## TOS1, Probable circularly permuted 1,3-beta-glucanase TOS1 in Candida albicans [A0A1D8PJA8]

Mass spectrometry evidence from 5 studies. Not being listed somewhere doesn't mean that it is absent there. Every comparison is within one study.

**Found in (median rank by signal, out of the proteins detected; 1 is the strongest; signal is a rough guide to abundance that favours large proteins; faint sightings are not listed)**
cultured cells  #1900 of 3600 (3 studies, 1300 to 2700)
bone marrow-derived macrophages (Mus musculus with Candida albicans)  #3900 of 9300 (1 study)

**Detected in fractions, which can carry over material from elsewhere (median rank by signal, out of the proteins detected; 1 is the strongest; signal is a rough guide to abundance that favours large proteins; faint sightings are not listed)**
biofilm, extracellular vesicles  #46 of 400 (1 study)